== Danio rerio synpo2la (Synaptopodin 2-like a) ==

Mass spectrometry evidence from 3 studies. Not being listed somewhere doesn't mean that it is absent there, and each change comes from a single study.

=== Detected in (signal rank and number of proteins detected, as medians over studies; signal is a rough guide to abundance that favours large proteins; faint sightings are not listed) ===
• larval trunk  no. 720 of 5700 (1 study)
• embryo  no. 4200 of 7700 (1 study)
• larva  no. 4000 of 6000 (1 study)